== Oryza sativa OEP21 – Outer envelope pore protein 21, chloroplastic ==

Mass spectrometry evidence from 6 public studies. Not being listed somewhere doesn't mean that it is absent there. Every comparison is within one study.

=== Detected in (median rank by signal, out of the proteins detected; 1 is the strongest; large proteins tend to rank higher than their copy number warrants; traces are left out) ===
- seed	no. 2200 of 6000 (1 study)
- leaf	no. 3000 of 6800 (6 studies, 940 to 4400)

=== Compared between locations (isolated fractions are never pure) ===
- seed vs leaf — Oryza sativa — 1.9x higher (n=3)